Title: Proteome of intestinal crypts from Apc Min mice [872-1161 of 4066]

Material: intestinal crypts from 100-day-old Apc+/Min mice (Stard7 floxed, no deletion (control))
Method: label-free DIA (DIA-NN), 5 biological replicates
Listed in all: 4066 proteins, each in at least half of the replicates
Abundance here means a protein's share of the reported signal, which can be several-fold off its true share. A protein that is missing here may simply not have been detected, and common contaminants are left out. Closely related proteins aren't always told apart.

Cbx3, Chromobox protein homolog 3 [0.013%]
Neu1, Sialidase-1 [0.013%]
0610012G03Rik, RIKEN cDNA 0610012G03 gene [0.013%]
Ube2n, Ubiquitin-conjugating enzyme E2 N [0.013%]
Dpm1, Dolichol-phosphate mannosyltransferase subunit 1 [0.013%]
Hsd17b8, (3R)-3-hydroxyacyl-CoA dehydrogenase [0.013%]
Rps10, Small ribosomal subunit protein eS10 [0.013%]
Set, Protein SET [0.013%]
Bsg, Basigin [0.013%]
Sh3glb1, Endophilin-B1 [0.013%]
Gadd45gip1, Large ribosomal subunit protein mL64 [0.013%]
Colgalt1, Procollagen galactosyltransferase 1 [0.013%]
Akr1b7/Akr1b8, Aldo-keto reductase family 1 member B7 [0.013%]
Mia3, Transport and Golgi organization protein 1 homolog [0.013%]
Tln2, Talin-2 [0.013%]
Pnn, Pinin [0.013%]
Bcas1, Breast carcinoma-amplified sequence 1 homolog [0.013%]
Fasn, Fatty acid synthase [0.013%]
H2bc21, Histone H2B type 2-E [0.013%]
Hk2, Hexokinase-2 [0.013%]
Dnm2, Dynamin-2 [0.013%]
Sult1a1, Sulfotransferase 1A1 [0.013%]
Bpnt2, Golgi-resident adenosine 3',5'-bisphosphate 3'-phosphatase [0.013%]
B3gnt3, N-acetyllactosaminide beta-1,3-N-acetylglucosaminyltransferase 3 [0.013%]
Gzma, Granzyme A [0.013%]
Xrn2, 5'-3' exoribonuclease 2 [0.013%]
Nop56, Nucleolar protein 56 [0.013%]
Tra2a, Transformer-2 protein homolog alpha [0.013%]
Psma4, Proteasome subunit alpha type-4 [0.013%]
Actn4, Alpha-actinin-4 [0.013%]
Srsf11, Serine and arginine-rich-splicing factor 11 [0.013%]
Hspa4l, Heat shock 70 kDa protein 4L [0.013%]
Tmem214, Transmembrane protein 214 [0.013%]
Dctn1, Dynactin subunit 1 [0.013%]
Cobll1, Cordon-bleu protein-like 1 [0.013%]
Nipsnap1, Protein NipSnap homolog 1 [0.012%]
Slk, STE20-like serine/threonine-protein kinase [0.012%]
Polr2f, DNA-directed RNA polymerases I, II, and III subunit RPABC2 [0.012%]
Cavin3, Caveolae-associated protein 3 [0.012%]
Man2b1, Lysosomal alpha-mannosidase [0.012%]
Stim2, Stromal interaction molecule 2 [0.012%]
Rbm3, RNA-binding protein 3 [0.012%]
Myo18a, Unconventional myosin-XVIIIa [0.012%]
Isg15, Ubiquitin-like protein ISG15 [0.012%]
Banf1, Barrier-to-autointegration factor [0.012%]
Sgpp1, Sphingosine-1-phosphate phosphatase 1 [0.012%]
Maoa, Amine oxidase [flavin-containing] A [0.012%]
Gcdh, Glutaryl-CoA dehydrogenase, mitochondrial [0.012%]
Ubqln4, Ubiquilin-4 [0.012%]
Ddi2, Protein DDI1 homolog 2 [0.012%]
Pcbd2, Pterin-4-alpha-carbinolamine dehydratase 2 [0.012%]
Man2b2, Epididymis-specific alpha-mannosidase [0.012%]
Txndc5, Thioredoxin domain-containing protein 5 [0.012%]
Anxa3, Annexin A3 [0.012%]
Vti1b, Vesicle transport through interaction with t-SNAREs homolog 1B [0.012%]
Smc2, Structural maintenance of chromosomes protein 2 [0.012%]
Auh, Methylglutaconyl-CoA hydratase, mitochondrial [0.012%]
Sp100, Nuclear autoantigen Sp-100 [0.012%]
Macroh2a2, Core histone macro-H2A.2 [0.012%]
Glg1, Golgi apparatus protein 1 [0.012%]
Dpf2, Zinc finger protein ubi-d4 [0.012%]
Mrpl38, Large ribosomal subunit protein mL38 [0.012%]
Dhx30, ATP-dependent RNA helicase DHX30 [0.012%]
Psma6, Proteasome subunit alpha type-6 [0.012%]
Serpinb5, Serpin B5 [0.012%]
Ccdc124, Coiled-coil domain-containing protein 124 [0.012%]
Ctsz, Cathepsin Z [0.012%]
Pklr, Pyruvate kinase PKLR [0.012%]
Lars1, Leucine--tRNA ligase, cytoplasmic [0.012%]
Aak1, AP2-associated protein kinase 1 [0.012%]
Zc3h11a, Zinc finger CCCH domain-containing protein 11A [0.012%]
Guk1, Guanylate kinase [0.012%]
Sars1, Serine--tRNA ligase, cytoplasmic [0.012%]
Huwe1, E3 ubiquitin-protein ligase HUWE1 [0.012%]
Znf207, BUB3-interacting and GLEBS motif-containing protein ZNF207 [0.012%]
Brk1, Protein BRICK1 [0.012%]
Hnrnpr, Heterogeneous nuclear ribonucleoprotein R [0.012%]
Dlst, Dihydrolipoyllysine-residue succinyltransferase component of 2-oxoglutarate dehydrogenase complex, mitochondrial [0.012%]
Snu13, NHP2-like protein 1 [0.012%]
Iqgap2, Ras GTPase-activating-like protein IQGAP2 [0.012%]
Acly, ATP-citrate synthase [0.012%]
Tes, Testin [0.012%]
Nolc1, Nucleolar and coiled-body phosphoprotein 1 [0.012%]
Insl5, Insulin-like peptide INSL5 [0.012%]
Tcea3, Transcription elongation factor A protein 3 [0.012%]
Rock1, Rho-associated protein kinase 1 [0.012%]
Anxa4, Annexin A4 [0.012%]
Itpa, Inosine triphosphate pyrophosphatase [0.012%]
Epb41l2, Band 4.1-like protein 2 [0.012%]
Grb2, Growth factor receptor-bound protein 2 [0.012%]
Vps36, Vacuolar protein-sorting-associated protein 36 [0.012%]
Flnc, Filamin-C [0.012%]
Casp3, Caspase-3 [0.012%]
Abcf1, ATP-binding cassette sub-family F member 1 [0.012%]
Rnaseh2b, Ribonuclease H2 subunit B [0.012%]
Mcee, Methylmalonyl-CoA epimerase, mitochondrial [0.011%]
Vbp1, Prefoldin subunit 3 [0.011%]
Gfpt1, Glutamine--fructose-6-phosphate aminotransferase [isomerizing] 1 [0.011%]
Sfxn3, Sideroflexin-3 [0.011%]
Sugt1, Protein SGT1 homolog [0.011%]
Slmap, Sarcolemmal membrane-associated protein [0.011%]
Actn1, Alpha-actinin-1 [0.011%]
Bpgm, Bisphosphoglycerate mutase [0.011%]
Clpx, ATP-dependent clpX-like chaperone, mitochondrial [0.011%]
Srsf1, Serine/arginine-rich splicing factor 1 [0.011%]
Fam3b, Protein FAM3B [0.011%]
Akr1b1, Aldo-keto reductase family 1 member B1 [0.011%]
Supt4h1a/Supt4h1b, Transcription elongation factor SPT4-A [0.011%]
Pold1, DNA polymerase delta catalytic subunit [0.011%]
Qars1, Glutamine--tRNA ligase [0.011%]
Ccar1, Cell division cycle and apoptosis regulator protein 1 [0.011%]
S100a6, Protein S100-A6 [0.011%]
Sorbs2, Sorbin and SH3 domain-containing protein 2 [0.011%]
Fhl1, Four and a half LIM domains protein 1 [0.011%]
Fam136a, Protein FAM136A [0.011%]
Ldha, L-lactate dehydrogenase A chain [0.011%]
Cdc42bpb, Serine/threonine-protein kinase MRCK beta [0.011%]
Trmt112, Multifunctional methyltransferase subunit TRM112-like protein [0.011%]
Pitpnb, Phosphatidylinositol transfer protein beta isoform [0.011%]
Actr1a/Actr1b, Alpha-centractin [0.011%]
Coa3, Cytochrome c oxidase assembly factor 3 homolog, mitochondrial [0.011%]
Srrt, Serrate RNA effector molecule homolog [0.011%]
Kras, GTPase KRas [0.011%]
Apmap, Adipocyte plasma membrane-associated protein [0.011%]
Timm10, Mitochondrial import inner membrane translocase subunit Tim10 [0.011%]
Ddx1, ATP-dependent RNA helicase DDX1 [0.011%]
Mrpl51, Large ribosomal subunit protein mL51 [0.011%]
Nsfl1c, NSFL1 cofactor p47 [0.011%]
Nsun2, RNA cytosine C(5)-methyltransferase NSUN2 [0.011%]
Cggbp1, CGG triplet repeat-binding protein 1 [0.011%]
Fam83g, Protein FAM83G [0.011%]
Hnrnpll, Heterogeneous nuclear ribonucleoprotein L-like [0.011%]
Golga5, Golgin subfamily A member 5 [0.011%]
Znf22, Zinc finger protein 22 [0.011%]
Atp8b1, Phospholipid-transporting ATPase IC [0.011%]
Hyou1, Hypoxia up-regulated protein 1 [0.011%]
Cct5, T-complex protein 1 subunit epsilon [0.011%]
Pdcd10, Programmed cell death protein 10 [0.011%]
Fahd2a, Oxaloacetate tautomerase Fahd2a, mitochondrial [0.011%]
Snrpd1, Small nuclear ribonucleoprotein Sm D1 [0.011%]
Hgs, Hepatocyte growth factor-regulated tyrosine kinase substrate [0.011%]
Hbb-b1, Hemoglobin subunit beta-1 [0.011%]
Slc25a3, Solute carrier family 25 member 3 [0.011%]
Cul3, Cullin-3 [0.011%]
Arap1, Arf-GAP with Rho-GAP domain, ANK repeat and PH domain-containing protein 1 [0.011%]
Safb2, Scaffold attachment factor B2 [0.011%]
Ces1f, Carboxylesterase 1F [0.011%]
Tpr, Nucleoprotein TPR [0.011%]
Nipbl, Nipped-B-like protein [0.011%]
Pithd1, PITH domain-containing protein 1 [0.011%]
Psmd9, 26S proteasome non-ATPase regulatory subunit 9 [0.011%]
Cc2d1b, Coiled-coil and C2 domain-containing protein 1B [0.011%]
Sdf4, 45 kDa calcium-binding protein [0.011%]
Sytl1, Synaptotagmin-like protein 1 [0.011%]
Tlr3, Toll-like receptor 3 [0.011%]
Stau1, Double-stranded RNA-binding protein Staufen homolog 1 [0.011%]
Capn1, Calpain-1 catalytic subunit [0.011%]
Gpi, Glucose-6-phosphate isomerase [0.011%]
Capzb, F-actin-capping protein subunit beta [0.011%]
Grhpr, Glyoxylate reductase/hydroxypyruvate reductase [0.011%]
Ndufa13, NADH dehydrogenase [ubiquinone] 1 alpha subcomplex subunit 13 [0.011%]
Tpm4, Tropomyosin alpha-4 chain [0.011%]
Cdc37, Hsp90 co-chaperone Cdc37 [0.011%]
Grb7, Growth factor receptor-bound protein 7 [0.011%]
Gnl1, Guanine nucleotide-binding protein-like 1 [0.011%]
Polr2a, DNA-directed RNA polymerase II subunit RPB1 [0.011%]
Shroom3, Protein Shroom3 [0.011%]
Stx12, Syntaxin-12 [0.011%]
Ywhae, 14-3-3 protein epsilon [0.011%]
Aldh1a1, Aldehyde dehydrogenase 1A1 [0.011%]
Plekha5, Pleckstrin homology domain-containing, family A member 5 [0.011%]
Slc9a8, Sodium/hydrogen exchanger 8 [0.01%]
Lasp1, LIM and SH3 domain protein 1 [0.01%]
Chmp1a, Charged multivesicular body protein 1a [0.01%]
Acad11, Acyl-CoA dehydrogenase family member 11 [0.01%]
Paics, Bifunctional phosphoribosylaminoimidazole carboxylase/phosphoribosylaminoimidazole succinocarboxamide synthetase [0.01%]
Acaa1b/Acaa1a, 3-ketoacyl-CoA thiolase B, peroxisomal [0.01%]
Hnrnpdl, Heterogeneous nuclear ribonucleoprotein D-like [0.01%]
Gclm, Glutamate--cysteine ligase regulatory subunit [0.01%]
Baz1b, Tyrosine-protein kinase BAZ1B [0.01%]
Srm, Spermidine synthase [0.01%]
Calu, Calumenin [0.01%]
Gsk3b, Glycogen synthase kinase-3 beta [0.01%]
Rack1, Small ribosomal subunit protein RACK1 [0.01%]
Nup98, Nuclear pore complex protein Nup98-Nup96 [0.01%]
Smarcb1, SWI/SNF-related matrix-associated actin-dependent regulator of chromatin subfamily B member 1 [0.01%]
Rps6ka1/Rps6ka3, Ribosomal protein S6 kinase alpha-1 [0.01%]
Ppp2r1a, Serine/threonine-protein phosphatase 2A 65 kDa regulatory subunit A alpha isoform [0.01%]
Ndrg1, Protein NDRG1 [0.01%]
Mapk1, Mitogen-activated protein kinase 1 [0.01%]
Camsap3, Calmodulin-regulated spectrin-associated protein 3 [0.01%]
Lpo, Lactoperoxidase [0.01%]
Oat, Ornithine aminotransferase, mitochondrial [0.01%]
Ldlrap1, Low density lipoprotein receptor adapter protein 1 [0.01%]
Slc35a3, UDP-N-acetylglucosamine transporter [0.01%]
Glyr1, Cytokine-like nuclear factor N-PAC [0.01%]
Ythdc2, 3'-5' RNA helicase YTHDC2 [0.01%]
Efl1, Elongation factor-like GTPase 1 [0.01%]
Htra2, Serine protease HTRA2, mitochondrial [0.01%]
Tf, Serotransferrin [0.01%]
Snx15, Sorting nexin-15 [0.01%]
Srsf4, Serine/arginine-rich splicing factor 4 [0.01%]
Ddx51, ATP-dependent RNA helicase DDX51 [0.01%]
Prorsd1, Prolyl-tRNA synthetase associated domain-containing protein 1 [0.01%]
Stt3a, Dolichyl-diphosphooligosaccharide--protein glycosyltransferase subunit STT3A [0.01%]
Purb, Transcriptional regulator protein Pur-beta [0.01%]
Tubb2a/Tubb2b, Tubulin beta-2A chain [0.01%]
Akap1, A-kinase anchor protein 1, mitochondrial [0.01%]
Trappc1, Trafficking protein particle complex subunit 1 [0.01%]
Esrp1, Epithelial splicing regulatory protein 1 [0.01%]
Arhgef1, Rho guanine nucleotide exchange factor 1 [0.01%]
Tusc2, Tumor suppressor candidate 2 [0.01%]
Mbd2, Methyl-CpG-binding domain protein 2 [0.01%]
Eif2a, Eukaryotic translation initiation factor 2A [0.01%]
Psmd13, 26S proteasome non-ATPase regulatory subunit 13 [0.0099%]
Sntb2, Beta-2-syntrophin [0.0099%]
Dus3l, tRNA-dihydrouridine(47) synthase [NAD(P)(+)]-like [0.0099%]
Meak7, MTOR-associated protein MEAK7 [0.0098%]
Lsm4, U6 snRNA-associated Sm-like protein LSm4 [0.0098%]
Atp2a2, Sarcoplasmic/endoplasmic reticulum calcium ATPase 2 [0.0098%]
Mrpl58, Large ribosomal subunit protein mL62 [0.0098%]
Sucla2, Succinate--CoA ligase [ADP-forming] subunit beta, mitochondrial [0.0098%]
Ehhadh, Peroxisomal bifunctional enzyme [0.0098%]
Necap2, Adaptin ear-binding coat-associated protein 2 [0.0097%]
Acin1, Apoptotic chromatin condensation inducer in the nucleus [0.0097%]
Eml4, Echinoderm microtubule-associated protein-like 4 [0.0097%]
Rbp2, Retinol-binding protein 2 [0.0097%]
Bpnt1, 3'(2'),5'-bisphosphate nucleotidase 1 [0.0097%]
Sbf1, Myotubularin-related protein 5 [0.0096%]
Cpt2, Carnitine O-palmitoyltransferase 2, mitochondrial [0.0096%]
Lpp, Lipoma-preferred partner homolog [0.0096%]
Glipr2, Golgi-associated plant pathogenesis-related protein 1 [0.0096%]
Nob1, RNA-binding protein NOB1 [0.0096%]
Ktn1, Kinectin [0.0096%]
Zc3hav1, Zinc finger CCCH-type antiviral protein 1 [0.0096%]
Skt, Sickle tail protein [0.0096%]
Hip1r, Huntingtin-interacting protein 1-related protein [0.0095%]
Chmp1b1/Chmp1b2, Charged multivesicular body protein 1B1 [0.0095%]
Fetub, Fetuin-B [0.0095%]
Epb41, Protein 4.1 [0.0095%]
Rhoa, Transforming protein RhoA [0.0095%]
Mrpl28, Large ribosomal subunit protein bL28m [0.0095%]
Tuba1b/Tuba3a/Tuba1a/…, Tubulin alpha-1B chain [0.0095%]
Cnot3, CCR4-NOT transcription complex subunit 3 [0.0095%]
Actg2/Acta1, Actin, gamma-enteric smooth muscle [0.0095%]
Abcf2, ATP-binding cassette sub-family F member 2 [0.0095%]
Dut, Deoxyuridine 5'-triphosphate nucleotidohydrolase [0.0094%]
Uap1l1, UDP-N-acetylhexosamine pyrophosphorylase-like protein 1 [0.0094%]
Tha1, L-threonine aldolase [0.0094%]
Esd, S-formylglutathione hydrolase [0.0094%]
Vma22, Vacuolar ATPase assembly protein VMA22 [0.0094%]
Kng1, Kininogen-1 [0.0094%]
Tbcd, Tubulin-specific chaperone D [0.0094%]
Bad, Bcl2-associated agonist of cell death [0.0094%]
Aldoc, Fructose-bisphosphate aldolase C [0.0094%]
Epb41l3, Band 4.1-like protein 3 [0.0093%]
Coa7, Cytochrome c oxidase assembly factor 7 [0.0093%]
Sec31b, Protein transport protein Sec31B [0.0093%]
Rae1, mRNA export factor [0.0093%]
Lims2, LIM and senescent cell antigen-like-containing domain protein 2 [0.0093%]
Mical1, [F-actin]-monooxygenase MICAL1 [0.0093%]
Ahsa1, Activator of 90 kDa heat shock protein ATPase homolog 1 [0.0093%]
Cct4, T-complex protein 1 subunit delta [0.0093%]
Arpin, Arpin [0.0092%]
Psmc5, 26S proteasome regulatory subunit 8 [0.0092%]
Yy1, Transcriptional repressor protein YY1 [0.0092%]
Pdzd11, PDZ domain-containing protein 11 [0.0092%]
Nt5c3a, Cytosolic 5'-nucleotidase 3A [0.0092%]
Plrg1, Pleiotropic regulator 1 [0.0092%]
Impdh2, Inosine-5'-monophosphate dehydrogenase 2 [0.0092%]
Csde1, Cold shock domain-containing protein E1 [0.0092%]
Slc12a7, Solute carrier family 12 member 7 [0.0092%]
Ahcy, Adenosylhomocysteinase [0.0092%]
Pgm3, Phosphoacetylglucosamine mutase [0.0092%]
Slc9a2, Sodium/hydrogen exchanger 2 [0.0091%]
Pnpt1, Polyribonucleotide nucleotidyltransferase 1, mitochondrial [0.0091%]
Anks4b, Ankyrin repeat and SAM domain-containing protein 4B [0.0091%]
Myh10, Myosin-10 [0.0091%]
L1cam, Neural cell adhesion molecule L1 [0.0091%]
Dnajb1, DnaJ homolog subfamily B member 1 [0.0091%]
Eif2s2, Eukaryotic translation initiation factor 2 subunit 2 [0.0091%]
Sart1, U4/U6.U5 tri-snRNP-associated protein 1 [0.0091%]
Sh3bgrl3, SH3 domain-binding glutamic acid-rich-like protein 3 [0.0091%]
Ssr4, Translocon-associated protein subunit delta [0.0091%]
Grn, Progranulin [0.0091%]
Smap2, Stromal membrane-associated protein 2 [0.0091%]
Ctsa, Lysosomal protective protein [0.009%]
Prkar1a, cAMP-dependent protein kinase type I-alpha regulatory subunit [0.009%]
Itgb1, Integrin beta-1 [0.009%]
Cyp2c65, Cytochrome P450, family 2, subfamily c, polypeptide 65 [0.009%]